**Felis catus CTH Cystathionine gamma-lyase [A0ABI7Y2U1]**

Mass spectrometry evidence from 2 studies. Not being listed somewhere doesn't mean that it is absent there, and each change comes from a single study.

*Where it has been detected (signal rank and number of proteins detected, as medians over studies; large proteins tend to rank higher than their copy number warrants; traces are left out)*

  renal cortex	rank 130 of 2600 (1 study)
  renal medulla	rank 170 of 2400 (1 study)
  oocytes	rank 1100 of 3200 (1 study)